== Serglycin knockout versus wild-type secretome in IL-4/IL-13-polarized (M2) human THP-1 macrophages ==

Wild-type and CRISPR/Cas9 serglycin-knockout THP-1 cells were differentiated into macrophage-like cells with PMA. They were then polarized for 24 h with IL-4 and IL-13 toward an alternatively activated (M2) state. Serglycin is a proteoglycan of hematopoietic secretory granules involved in storing and releasing proteases and cytokines. Proteins released into serum-free medium were compared between the genotypes.

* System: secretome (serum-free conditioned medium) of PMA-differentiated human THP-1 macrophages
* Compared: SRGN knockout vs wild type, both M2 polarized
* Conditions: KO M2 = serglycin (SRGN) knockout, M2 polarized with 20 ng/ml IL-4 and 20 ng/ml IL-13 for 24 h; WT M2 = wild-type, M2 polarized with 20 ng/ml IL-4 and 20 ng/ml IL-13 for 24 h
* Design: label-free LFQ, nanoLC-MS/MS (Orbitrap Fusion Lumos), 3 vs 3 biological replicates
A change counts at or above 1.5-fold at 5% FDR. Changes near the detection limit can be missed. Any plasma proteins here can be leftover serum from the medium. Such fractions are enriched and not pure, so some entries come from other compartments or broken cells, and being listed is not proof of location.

Of 1033 proteins tested, none was higher and 1 lower in “KO M2” than in “WT M2”.

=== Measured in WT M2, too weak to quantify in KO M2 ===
SRGN (Serglycin): 3/3 replicates.

Serglycin was detected in wild-type medium and not in knockout medium, as expected from the gene disruption.